5568669 DNA replication licensing factor MCM2 in Aedes aegypti

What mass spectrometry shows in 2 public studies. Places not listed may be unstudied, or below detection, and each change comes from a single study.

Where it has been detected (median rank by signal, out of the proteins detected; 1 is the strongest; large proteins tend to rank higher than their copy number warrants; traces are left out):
- embryo (Aedes aegypti with Wolbachia pipientis); rank 400 of 1000 (1 study)
- Aag-2 cells (Aedes aegypti with Chikungunya virus); rank 740 of 1300 (1 study)
- Aag-2 cells; rank 810 of 1400 (1 study)
- testis (Aedes aegypti with Wolbachia pipientis); rank 1500 of 2400 (1 study)

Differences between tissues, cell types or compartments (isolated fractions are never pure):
- Aedes aegypti | early embryo vs testis | 3.5-fold higher (n=3)